Title: Plasmodium falciparum PF3D7_0406000, Uncharacterized protein [Q8I1W8]

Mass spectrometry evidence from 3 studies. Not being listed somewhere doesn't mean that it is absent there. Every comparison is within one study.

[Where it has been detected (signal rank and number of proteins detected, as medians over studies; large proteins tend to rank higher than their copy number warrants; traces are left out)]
  cultured cells	#2400 of 3500 (1 study)
  asexual blood stage (Plasmodium falciparum with Homo sapiens)	#3200 of 5900 (1 study)
  gametocytes	#2800 of 4300 (1 study)